Title: Sus scrofa XP_005660429.1 alpha-1-acid glycoprotein isoform X2

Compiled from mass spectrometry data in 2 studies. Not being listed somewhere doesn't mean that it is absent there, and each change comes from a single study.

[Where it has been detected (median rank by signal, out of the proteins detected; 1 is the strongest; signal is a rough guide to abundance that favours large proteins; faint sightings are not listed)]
skeletal muscle (thigh) — #50 of 1700 (1 study)
skeletal muscle (upper arm) — #50 of 1600 (1 study)
skeletal muscle — #60 of 1800 (2 studies, 60 to 61)
heart — #200 of 1300 (2 studies, 30 to 380)
triceps brachii muscle — #200 of 950 (1 study)
biceps femoris muscle — #240 of 910 (1 study)

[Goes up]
DMD exon 52 deletion vs wild type, younger than 1 week — skeletal muscle of domestic pigs — 3.5-fold (n=4)
DMD exon 52 deletion vs wild type, 4 months old — skeletal muscle of domestic pigs — 3.2-fold (n=4)